Arabidopsis thaliana Probable serine/threonine-protein kinase PBL16 (PBL16)

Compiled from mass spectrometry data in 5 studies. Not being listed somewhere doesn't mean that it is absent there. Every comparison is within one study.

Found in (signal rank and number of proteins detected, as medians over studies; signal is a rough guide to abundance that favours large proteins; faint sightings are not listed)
  whole plant | no. 4200 of 10000 (1 study)

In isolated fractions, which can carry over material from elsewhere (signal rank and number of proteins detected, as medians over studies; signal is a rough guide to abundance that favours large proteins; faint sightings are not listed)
  cultured cells, clathrin-coated vesicles | no. 510 of 3400 (1 study)

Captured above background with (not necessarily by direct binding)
  TurboID-YFP-LTI6b pull-down vs no-bait background control, in Col-0, in streptavidin pull-downs from 5-day-old Arabidopsis thaliana whole seedlings: quantified only in Col-0 LTI6b bait (n=3)
  TurboID-YFP-LTI6b pull-down vs no-bait background control, in cesa3je5, in streptavidin pull-downs from 5-day-old Arabidopsis thaliana whole seedlings: quantified only in je5 LTI6b bait (n=3)
  TurboID-YFP-LTI6b pull-down vs untagged Col-0 background, in streptavidin pull-downs from biotin-treated Col-0 seedlings expressing TurboID-YFP-LTI6b vs streptavidin pull-downs from biotin-treated Col-0 seedlings without TurboID construct: quantified only in LTI6b in Col-0 (n=3)
  TurboID-YFP-LTI6b pull-down vs untagged rhm1-1 background, in streptavidin pull-downs from biotin-treated rhm1-1 mutant seedlings expressing TurboID-YFP-LTI6b vs streptavidin pull-downs from biotin-treated rhm1-1 mutant seedlings without TurboID construct: quantified only in LTI6b in rhm1-1 (n=3)
  TurboID-YFP-REM1.2 vs Col-0 without TurboID, both in control medium, in streptavidin pull-downs of biotinylated proteins from five-day-old Arabidopsis thaliana seedlings: quantified only in REM1.2 control (n=3)
  TurboID-YFP-REM1.2 vs Col-0 without TurboID, both in 0.5 M sorbitol for 15 min, in streptavidin pull-downs of biotinylated proteins from five-day-old Arabidopsis thaliana seedlings: quantified only in REM1.2 sorbitol (n=3)
  TurboID-ROP6 pull-down vs TurboID-YFP alone, both mock-treated, in streptavidin pull-downs from 7-day-old Arabidopsis thaliana seedlings expressing TurboID-Venus-ROP6 vs streptavidin pull-downs from 7-day-old Arabidopsis thaliana seedlings expressing TurboID-YFP: quantified only in ROP6 mock (n=3)
  NRL5-miniTurbo pull-down vs promoter-only YFP-miniTurbo, both on control plates, in miniTurbo proximity-labelling pull-downs from Arabidopsis thaliana seedlings: 22-fold (n=6)
  NRL5-miniTurbo pull-down vs promoter-only YFP-miniTurbo, both under low water potential, in miniTurbo proximity-labelling pull-downs from Arabidopsis thaliana seedlings: 17-fold (n=4)
  NRL5 P335L-miniTurbo pull-down vs promoter-only YFP-miniTurbo, both on control plates, in miniTurbo proximity-labelling pull-downs from Arabidopsis thaliana seedlings: 21-fold (n=6)